LOC123040796 Heat shock 70 kDa protein 14, Triticum aestivum

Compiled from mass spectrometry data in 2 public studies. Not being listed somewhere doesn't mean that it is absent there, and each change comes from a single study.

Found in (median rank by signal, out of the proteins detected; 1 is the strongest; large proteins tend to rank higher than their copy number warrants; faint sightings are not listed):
wheat flour; rank 330 of 1900 (1 study)
sourdough (microbial community with Triticum aestivum); rank 610 of 2500 (1 study)
sourdough bread (microbial community with Triticum aestivum); rank 550 of 1800 (1 study)
yeast bread (Triticum aestivum with Saccharomyces cerevisiae); rank 540 of 1400 (1 study)

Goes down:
leaves of hydroponically grown wheat seedlings (cultivar Leningradskaya 6); drought (20% PEG-6000, 8 days) vs control: 1.3× (n=3)